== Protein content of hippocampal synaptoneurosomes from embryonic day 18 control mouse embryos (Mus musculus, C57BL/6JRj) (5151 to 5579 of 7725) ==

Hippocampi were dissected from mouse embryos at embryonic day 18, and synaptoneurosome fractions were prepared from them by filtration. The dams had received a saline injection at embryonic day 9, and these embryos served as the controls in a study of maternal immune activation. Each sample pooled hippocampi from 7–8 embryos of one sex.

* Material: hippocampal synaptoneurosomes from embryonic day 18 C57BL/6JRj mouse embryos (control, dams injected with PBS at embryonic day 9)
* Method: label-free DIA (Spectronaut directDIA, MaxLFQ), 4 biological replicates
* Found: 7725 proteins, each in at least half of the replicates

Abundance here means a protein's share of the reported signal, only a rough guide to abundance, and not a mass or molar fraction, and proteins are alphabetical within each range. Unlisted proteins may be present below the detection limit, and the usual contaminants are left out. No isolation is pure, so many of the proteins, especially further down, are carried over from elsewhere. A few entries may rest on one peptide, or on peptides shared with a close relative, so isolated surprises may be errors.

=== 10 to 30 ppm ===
* Acyp1
* Antxr2 [annotated in: membrane]
* Arhgap17 [annotated in: membrane and cytoplasm]
* Asrgl1 [annotated in: cytoplasm]
* Cntn3 [annotated in: cell membrane]
* Commd8 [annotated in: cytoplasm and nucleus]
* Czib
* Ddx20 [annotated in: cytoplasm and nucleus]
* Dnajb14 [annotated in: endoplasmic reticulum and nucleus]
* Dnajc24 [annotated in: cytoplasm and cytoskeleton]
* Eno2 [annotated in: cytoplasm and cell membrane]
* Ercc4 [annotated in: nucleus and chromosome]
* Faap100 [annotated in: nucleus]
* Fam120b [annotated in: nucleus]
* Fam241a [annotated in: membrane]
* Fastkd1 [annotated in: mitochondrion]
* Fbln2 [annotated in: secreted and extracellular space]
* Fibcd1 [annotated in: membrane]
* Gatd1 [annotated in: secreted and early endosome]
* Ggps1 [annotated in: cytoplasm and perinuclear region]
* Hat1 [annotated in: nucleus and mitochondrion]
* Hdac4 [annotated in: nucleus and cytoplasm]
* Heg1 [annotated in: cell membrane and cell junction]
* Hmox1 [annotated in: endoplasmic reticulum]
* Irf2bp1 [annotated in: nucleus]
* Kcnj11 [annotated in: membrane]
* Lrrn3 [annotated in: membrane]
* Lrsam1 [annotated in: cytoplasm]
* Magoh [annotated in: nucleus and cytoplasm]
* Nudt19 [annotated in: peroxisome]
* Nup210 [annotated in: nucleus and nuclear pore complex]
* Ophn1 [annotated in: postsynapse and presynapse]
* Pin1 [annotated in: nucleus and cytoplasm]
* Ppp4r2 [annotated in: cytoplasm and cytoskeleton]
* Prickle2 [annotated in: nucleus]
* Sap18 [annotated in: nucleus and cytoplasm]
* Shisa4 [annotated in: membrane]
* Smg8
* Sphkap [annotated in: cytoplasm]
* Spock1 [annotated in: secreted and extracellular space]
* Tab1 [annotated in: cytoplasm and cytosol]
* Tbl1x [annotated in: nucleus]
* Tle3 [annotated in: nucleus]
* Tmbim6 [annotated in: endoplasmic reticulum]
* Tmem161b [annotated in: cell membrane]
* Tmem198 [annotated in: membrane and cell membrane]
* Trabd
* Tspan5 [annotated in: cell membrane]
* Twnk [annotated in: mitochondrion]
* Usp34

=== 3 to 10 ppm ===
* Aamdc [annotated in: cytoplasm]
* Adck2 [annotated in: mitochondrion and membrane]
* Adcy2 [annotated in: membrane and cell membrane]
* Adcy6 [annotated in: cell membrane and cell projection]
* Adgra3 [annotated in: membrane]
* Adissp [annotated in: secreted]
* Agfg2
* Ahsg [annotated in: secreted]
* Aig1 [annotated in: cell membrane]
* Akt1s1 [annotated in: cytoplasm and cytosol]
* Amt [annotated in: mitochondrion]
* Ankh [annotated in: cell membrane]
* Arl4c [annotated in: cell projection and filopodium]
* Asic2 [annotated in: cell membrane]
* Ate1 [annotated in: nucleus and cytoplasm]
* Atf7ip [annotated in: nucleus]
* Atg2b [annotated in: preautophagosomal structure membrane and lipid droplet]
* Atp11b [annotated in: recycling endosome membrane and early endosome]
* Bcl2 [annotated in: mitochondrion and nucleus]
* Bhlhe22 [annotated in: nucleus]
* Bicd2 [annotated in: Golgi and cytoplasm]
* Birc2 [annotated in: cytoplasm and nucleus]
* Bmpr1a [annotated in: cell membrane and cell surface]
* Bnip3 [annotated in: mitochondrion]
* Btbd17 [annotated in: secreted]
* Btbd9
* C1qtnf4 [annotated in: secreted]
* Cables1 [annotated in: nucleus and cytoplasm]
* Cacng5 [annotated in: membrane and postsynaptic density membrane]
* Calb1
* Card19 [annotated in: endoplasmic reticulum and mitochondrion]
* Casc3 [annotated in: cytoplasm and perinuclear region]
* Cavin1 [annotated in: membrane and caveola]
* Cbfb [annotated in: nucleus]
* Cblb [annotated in: cytoplasm]
* Ccdc174 [annotated in: nucleus]
* Ccnh [annotated in: nucleus]
* Cd1d1 [annotated in: cell membrane and endosome membrane]
* Cd82 [annotated in: cell membrane and cytoplasmic vesicle]
* Cd93 [annotated in: cell membrane]
* Cdc123 [annotated in: cytoplasm]
* Cdc26 [annotated in: nucleus]
* Cdh6 [annotated in: cell membrane]
* Cdk16 [annotated in: cytoplasm and cytoplasmic vesicle]
* Cdk19 [annotated in: cytoplasm and perinuclear region]
* Cdk6 [annotated in: cytoplasm and nucleus]
* Cdkl5 [annotated in: nucleus and cytoplasm]
* Cdkn2aipnl
* Cers4 [annotated in: endoplasmic reticulum]
* Cfap20 [annotated in: nucleus and cytoplasm]
* Chpt1 [annotated in: Golgi]
* Chtop [annotated in: nucleus and nucleolus]
* Clec16a [annotated in: endosome membrane and lysosome]
* Clgn [annotated in: endoplasmic reticulum]
* Cluh [annotated in: cytoplasm and cytoplasmic granule]
* Cnnm4 [annotated in: cell membrane]
* Coa5
* Cog1 [annotated in: Golgi]
* Cog4 [annotated in: cytoplasm and cytosol]
* Cog6 [annotated in: Golgi]
* Cog8 [annotated in: Golgi]
* Col4a1 [annotated in: secreted and extracellular space]
* Colgalt2 [annotated in: endoplasmic reticulum]
* Commd5 [annotated in: nucleus and cytoplasm]
* Coprs [annotated in: nucleus]
* Cops7a [annotated in: cytoplasm and nucleus]
* Coq10b [annotated in: mitochondrion]
* Coro2a
* Cox7a1 [annotated in: mitochondrion]
* Cpsf2 [annotated in: nucleus]
* Cpsf3 [annotated in: nucleus]
* Crhr1 [annotated in: cell membrane and endosome]
* Csdc2 [annotated in: nucleus and cytoplasm]
* Csmd3 [annotated in: cell membrane]
* Csnk1g2 [annotated in: cytoplasm and cell cortex]
* Cstb [annotated in: cytoplasm]
* Cstf1 [annotated in: nucleus]
* Cstf3 [annotated in: nucleus]
* Ctu1 [annotated in: cytoplasm]
* Cuedc2 [annotated in: cytoplasm and nucleus]
* Cwf19l1
* Cyb561d2 [annotated in: endoplasmic reticulum and cytoplasmic vesicle membrane]
* Cygb [annotated in: cytoplasm and nucleus]
* Dab2 [annotated in: cytoplasmic vesicle and clathrin-coated vesicle membrane]
* Dact3
* Dcp2 [annotated in: cytoplasm and p-body]
* Ddx24 [annotated in: cytoplasm and nucleus]
* Ddx31 [annotated in: nucleus and nucleolus]
* Ddx42 [annotated in: cytoplasm and nucleus]
* Dgcr2 [annotated in: membrane]
* Dglucy [annotated in: mitochondrion]
* Dguok [annotated in: mitochondrion and cytoplasm]
* Dnaaf10 [annotated in: dynein axonemal particle]
* Dnajc14 [annotated in: endoplasmic reticulum]
* Dnph1 [annotated in: cytoplasm and nucleus]
* Dolpp1 [annotated in: endoplasmic reticulum]
* Dpp8 [annotated in: cytoplasm]
* Eif2d [annotated in: cytoplasm]
* Eloa [annotated in: nucleus]
* Elovl1 [annotated in: endoplasmic reticulum]
* Emb [annotated in: cell membrane and synapse]
* Eng [annotated in: cell membrane]
* Erap1 [annotated in: endoplasmic reticulum]
* Ercc1 [annotated in: nucleus]
* Ercc3 [annotated in: nucleus]
* Erh [annotated in: nucleus]
* Eri1 [annotated in: cytoplasm and nucleus]
* Etfrf1 [annotated in: mitochondrion]
* Exosc4 [annotated in: cytoplasm and nucleus]
* Ext1 [annotated in: Golgi and endoplasmic reticulum]
* Fabp3 [annotated in: cytoplasm]
* Fam107b
* Fam117b
* Fam168b [annotated in: cytoplasm and perinuclear region]
* Fam219a
* Fbxl16
* Fgd4 [annotated in: cytoplasm and cytoskeleton]
* Fhip1b
* Fkbp15 [annotated in: cytoplasm and cell projection]
* Fkbp1b [annotated in: cytoplasm and sarcoplasmic reticulum]
* Fkrp [annotated in: Golgi and secreted]
* Fmc1 [annotated in: mitochondrion]
* Fto [annotated in: nucleus and cytoplasm]
* Furin [annotated in: Golgi and cell membrane]
* Gabrb2 [annotated in: postsynaptic cell membrane and cell membrane]
* Gal3st3 [annotated in: Golgi]
* Gfap [annotated in: cytoplasm]
* Ggct
* Gnl3l [annotated in: nucleus and nucleolus]
* Gnpda2 [annotated in: cytoplasm]
* Golga4 [annotated in: cytoplasm and Golgi]
* Gpr108 [annotated in: Golgi]
* Gpr158 [annotated in: cell membrane and postsynaptic cell membrane]
* Gprc5b [annotated in: cell membrane and cytoplasmic vesicle membrane]
* Gtf2h3 [annotated in: nucleus]
* Gucy1b1 [annotated in: cytoplasm]
* Gxylt1 [annotated in: membrane]
* Habp4 [annotated in: nucleus and cytoplasm]
* Haus7 [annotated in: cytoplasm and cytoskeleton]
* Hmgcs2 [annotated in: mitochondrion]
* Hnrnpc [annotated in: nucleus]
* Homer2 [annotated in: cytoplasm and cell membrane]
* Hpcal4
* Hscb [annotated in: cytoplasm and mitochondrion]
* Hsd17b7 [annotated in: endoplasmic reticulum]
* Hspbap1 [annotated in: cytoplasm]
* Ica1 [annotated in: cytoplasm and cytosol]
* Ift172 [annotated in: cell projection and cilium]
* Ift70a1/Ift70b [annotated in: cell projection and cilium]
* Igfbp7 [annotated in: secreted]
* Il1rap [annotated in: cell membrane and secreted]
* Ints14 [annotated in: nucleus]
* Ip6k1 [annotated in: cytoplasm and nucleus]
* Ipo11 [annotated in: cytoplasm and nucleus]
* Ipo13 [annotated in: cytoplasm and nucleus]
* Isg20l2 [annotated in: nucleus and nucleolus]
* Isy1 [annotated in: nucleus]
* Jakmip3 [annotated in: Golgi]
* Jph3 [annotated in: cell membrane and endoplasmic reticulum]
* Kazn [annotated in: cell junction and nucleus]
* Kcna6 [annotated in: cell membrane]
* Kcnma1 [annotated in: cell membrane]
* Klhl20 [annotated in: cytoplasm and perinuclear region]
* Klhl25
* Klhl26
* Knop1 [annotated in: nucleus and nucleolus]
* Krit1 [annotated in: cytoplasm and cytoskeleton]
* Ksr1 [annotated in: cytoplasm and membrane]
* Lamb2 [annotated in: secreted and extracellular space]
* Lmbrd1 [annotated in: endoplasmic reticulum and lysosome]
* Lpcat4 [annotated in: endoplasmic reticulum]
* Lrp12 [annotated in: membrane and coated pit]
* Lrp6 [annotated in: cell membrane and endoplasmic reticulum]
* Lrrc4c [annotated in: postsynaptic cell membrane]
* Lrrc55 [annotated in: cell membrane]
* Lyrm1
* Man2c1 [annotated in: cytoplasm]
* Map3k7 [annotated in: cytoplasm and cell membrane]
* Map7d2 [annotated in: cytoplasm and cytoskeleton]
* Mapk8ip2 [annotated in: cytoplasm]
* Mcmbp [annotated in: nucleus]
* Metap1d [annotated in: mitochondrion]
* Mex3c [annotated in: nucleus and cytoplasm]
* Mfsd6 [annotated in: membrane]
* Mgat5 [annotated in: Golgi and perikaryon]
* Mical2 [annotated in: cytoplasm and nucleus]
* Mkrn2 [annotated in: cytoplasm and nucleus]
* Mmp16 [annotated in: cell membrane]
* Mnat1 [annotated in: nucleus]
* Mocs2 [annotated in: cytoplasm and cytosol]
* Mtfmt [annotated in: mitochondrion]
* Mtmr3 [annotated in: cytoplasm and cytosol]
* Mtmr7 [annotated in: cytoplasm and endomembrane system]
* Mtr [annotated in: cytoplasm]
* Myo19 [annotated in: mitochondrion and cytoplasm]
* Mzt1 [annotated in: cytoplasm and cytoskeleton]
* Nckipsd [annotated in: nucleus]
* Ncoa5 [annotated in: nucleus]
* Nek1 [annotated in: nucleus and cytoplasm]
* Nhsl1
* Nipbl [annotated in: nucleus and chromosome]
* Nkrf [annotated in: nucleus and nucleolus]
* Noct [annotated in: cytoplasm and nucleus]
* Notch3 [annotated in: cell membrane and nucleus]
* Nrgn [annotated in: cytoplasm and synapse]
* Nt5c3b [annotated in: cytoplasm]
* Nubp2 [annotated in: nucleus and cytoplasm]
* Nudt16 [annotated in: nucleus and nucleolus]
* Nup107 [annotated in: nucleus and nuclear pore complex]
* Nup54 [annotated in: nucleus and nuclear pore complex]
* Nup58 [annotated in: nucleus and nuclear pore complex]
* Obi1 [annotated in: chromosome]
* Oscp1 [annotated in: basal cell membrane]
* Ovca2
* Pak1ip1 [annotated in: nucleus and nucleolus]
* Pak4 [annotated in: cytoplasm]
* Pard6b [annotated in: cytoplasm and cell membrane]
* Pbk
* Pcdh20 [annotated in: cell membrane]
* Pdcd2 [annotated in: nucleus]
* Pde1a [annotated in: cell projection and cilium]
* Pes1 [annotated in: nucleus and nucleolus]
* Pex12 [annotated in: peroxisome]
* Phax [annotated in: nucleus and nucleoplasm]
* Pik3c2a [annotated in: cell membrane and cytoplasmic vesicle]
* Pik3ip1 [annotated in: cell membrane]
* Pip4k2a [annotated in: cell membrane and nucleus]
* Pip4k2c [annotated in: endoplasmic reticulum and cytoplasm]
* Pip5k1a [annotated in: cell membrane and cytoplasm]
* Plcb3 [annotated in: cytoplasm and membrane]
* Pld2 [annotated in: cell membrane]
* Poc5 [annotated in: cytoplasm and cytoskeleton]
* Polr2j [annotated in: nucleus]
* Polr2m [annotated in: nucleus]
* Pomp [annotated in: cytoplasm and cytosol]
* Pomt1 [annotated in: endoplasmic reticulum]
* Ppm1h [annotated in: nucleus and cytoplasm]
* Ppt2 [annotated in: lysosome]
* Pqbp1 [annotated in: nucleus and cytoplasmic granule]
* Prkab2
* Prodh [annotated in: mitochondrion]
* Psmd10 [annotated in: cytoplasm and nucleus]
* Ptgds [annotated in: rough endoplasmic reticulum and nucleus]
* Ptrh1
* Pzp [annotated in: secreted]
* Q3UE31 (Uncharacterized protein KIAA0930 homolog)
* Q8BHB7 (Uncharacterized protein C16orf46 homolog)
* Q91V76 (Ester hydrolase C11orf54 homolog) [annotated in: nucleus and cytoplasm]
* Q9D937 (Uncharacterized protein C11orf98 homolog)
* Qpctl [annotated in: Golgi]
* Rab15 [annotated in: cell membrane]
* Rab27b [annotated in: membrane and late endosome]
* Rad51b [annotated in: nucleus]
* Rbm25 [annotated in: nucleus and cytoplasm]
* Rbmx [annotated in: nucleus]
* Rbsn [annotated in: cell membrane and early endosome membrane]
* Rell2 [annotated in: cell membrane]
* Rhobtb3 [annotated in: Golgi]
* Rilpl1 [annotated in: cytoplasm and cytosol]
* Riok3 [annotated in: cytoplasm]
* Rmc1 [annotated in: lysosome and late endosome membrane]
* Rnf123 [annotated in: cytoplasm]
* Rnf170 [annotated in: endoplasmic reticulum]
* Rnf24 [annotated in: Golgi]
* Rnf5 [annotated in: cell membrane and mitochondrion]
* Rpap1 [annotated in: nucleus]
* Rpf2 [annotated in: nucleus and nucleolus]
* Rps6kb1 [annotated in: cytoplasm and synapse]
* Rragc [annotated in: cytoplasm and nucleus]
* Rybp [annotated in: nucleus and cytoplasm]
* S1pr3 [annotated in: cell membrane]
* Scaf4 [annotated in: nucleus]
* Scaf8 [annotated in: nucleus]
* Scn2b [annotated in: cell membrane and cell projection]
* Scrn2
* Sdhaf2 [annotated in: mitochondrion]
* Selenof [annotated in: endoplasmic reticulum]
* Sema5b [annotated in: membrane]
* Sf3a1 [annotated in: nucleus]
* Sfr1 [annotated in: nucleus]
* Sft2d3 [annotated in: membrane]
* Sfxn2 [annotated in: mitochondrion]
* Sgf29 [annotated in: nucleus]
* Sh2b2 [annotated in: cytoplasm and cell membrane]
* Sh2d3c [annotated in: cytoplasm and cell membrane]
* Sik3 [annotated in: cytoplasm]
* Sike1 [annotated in: cytoplasm]
* Skic8 [annotated in: nucleus and cytoplasm]
* Skt [annotated in: cytoplasm and cytoskeleton]
* Slc16a13 [annotated in: Golgi and cell membrane]
* Slc17a5 [annotated in: basolateral cell membrane and cytoplasmic vesicle]
* Slc18b1 [annotated in: cytoplasmic vesicle and secretory vesicle membrane]
* Slc20a1 [annotated in: cell membrane]
* Slc24a2 [annotated in: cell membrane]
* Slc35a3 [annotated in: Golgi]
* Slc35b4 [annotated in: endoplasmic reticulum]
* Slc4a3 [annotated in: cell membrane]
* Slc6a4 [annotated in: cell membrane and endomembrane system]
* Slc7a6 [annotated in: cell membrane]
* Slf1 [annotated in: nucleus and cytoplasm]
* Smad5 [annotated in: cytoplasm and nucleus]
* Smarca2 [annotated in: nucleus]
* Smarca5 [annotated in: nucleus and chromosome]
* Smarcd1 [annotated in: nucleus]
* Smcr8 [annotated in: cytoplasm and nucleus]
* Smyd5 [annotated in: cytoplasm]
* Snx14 [annotated in: lysosome and late endosome membrane]
* Sorcs1 [annotated in: membrane]
* Sorcs3 [annotated in: cell membrane and synaptic cell membrane]
* Sowahc
* Spred2 [annotated in: cell membrane and cytoplasmic vesicle]
* Spry2 [annotated in: cytoplasm and cytoskeleton]
* Sqor [annotated in: mitochondrion]
* Stambp [annotated in: nucleus and membrane]
* Stk11 [annotated in: nucleus and cytoplasm]
* Stk11ip [annotated in: cytoplasm]
* Stk3 [annotated in: cytoplasm and nucleus]
* Supt7l [annotated in: nucleus]
* Tacr3 [annotated in: cell membrane]
* Tada3 [annotated in: nucleus]
* Taf9 [annotated in: nucleus]
* Tbc1d5 [annotated in: endosome membrane and cytoplasmic vesicle]
* Tbc1d7 [annotated in: lysosome and cytoplasmic vesicle]
* Tbcc [annotated in: cytoplasm]
* Telo2 [annotated in: cytoplasm and membrane]
* Terf2 [annotated in: nucleus and chromosome]
* Tgfbrap1 [annotated in: cytoplasm and early endosome]
* Tmed3 [annotated in: endoplasmic reticulum and Golgi]
* Tmem132c [annotated in: membrane]
* Tmem132e [annotated in: membrane]
* Tnks [annotated in: cytoplasm and Golgi]
* Tomm6 [annotated in: mitochondrion]
* Tram1l1 [annotated in: endoplasmic reticulum]
* Trip4 [annotated in: nucleus and cytoplasm]
* Trmt1l [annotated in: nucleus and nucleolus]
* Trmt2a [annotated in: cytoplasm and cytosol]
* Tspan7 [annotated in: membrane]
* Tspyl5
* Ttbk1 [annotated in: cytoplasm]
* Ttc4 [annotated in: nucleus and nucleoplasm]
* Ttc9
* Tut4 [annotated in: nucleus and cytoplasm]
* Twsg1 [annotated in: secreted]
* Tyk2
* Tyw3
* Ube2j2 [annotated in: endoplasmic reticulum]
* Ubiad1 [annotated in: endoplasmic reticulum and Golgi]
* Ubl5 [annotated in: cytoplasm and nucleus]
* Ublcp1 [annotated in: nucleus]
* Ubp1 [annotated in: nucleus]
* Ubr2 [annotated in: nucleus and chromosome]
* Ubtd1
* Ubxn2b [annotated in: nucleus and cytoplasm]
* Ulk1 [annotated in: cytoplasm and cytosol]
* Unc119b [annotated in: cell projection and cilium]
* Unc45a [annotated in: cytoplasm and perinuclear region]
* Unc5d [annotated in: cell membrane]
* Unk [annotated in: cytoplasm]
* Uqcc4 [annotated in: mitochondrion]
* Usp12 [annotated in: nucleus and cytoplasm]
* Usp16 [annotated in: nucleus and cytoplasm]
* Veph1 [annotated in: cell membrane]
* Vrk2 [annotated in: cytoplasm and endoplasmic reticulum]
* Wapl [annotated in: nucleus and chromosome]
* Washc2 [annotated in: early endosome membrane and cell membrane]
* Wbp11 [annotated in: nucleus and cytoplasm]
* Wdr33 [annotated in: nucleus]
* Wdr35 [annotated in: cytoplasm and cytoskeleton]
* Wipf2 [annotated in: cytoplasm and cytoskeleton]
* Yipf1 [annotated in: Golgi and late endosome membrane]
* Zbtb11 [annotated in: nucleus and nucleolus]
* Zcchc8 [annotated in: nucleus and nucleoplasm]
* Zdhhc8 [annotated in: Golgi and mitochondrion]
* Zeb2 [annotated in: nucleus and chromosome]
* Zfand6 [annotated in: cytoplasm]
* Zfyve26 [annotated in: cytoplasm and cytoskeleton]
* Zmym2 [annotated in: nucleus]
* Znf22 [annotated in: nucleus]
* Znrf1 [annotated in: endosome and lysosome]